== CISD3 CDGSH iron sulfur domain 3, Sus scrofa ==

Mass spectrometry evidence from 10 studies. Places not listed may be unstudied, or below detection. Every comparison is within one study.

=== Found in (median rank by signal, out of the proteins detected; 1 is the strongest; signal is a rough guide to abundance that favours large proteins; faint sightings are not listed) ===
- sperm — #790 of 1700 (1 study)
- right ventricle — #1600 of 5000 (1 study)
- sperm — #840 of 1300 (1 study)
- kidney — #1400 of 3300 (1 study)
- right atrium — #2000 of 5200 (1 study)
- left ventricle — #2000 of 5000 (1 study)
- left atrium — #2100 of 5200 (1 study)
- pancreas — #2800 of 6500 (2 studies, 2700 to 2800)
- anterior pituitary cells — #3400 of 6400 (1 study)
- liver — #3500 of 5600 (1 study)
- longissimus dorsi muscle — #3400 of 5100 (1 study)

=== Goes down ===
- backfat of Ningxiang barrow pigs | 360 days vs 60 days of age | 1.4-fold (n=3)
- longissimus dorsi muscle of small-body Lijiang pigs | 6 months vs 0 months old, small-body Lijiang pigs | 1.9-fold (n=3)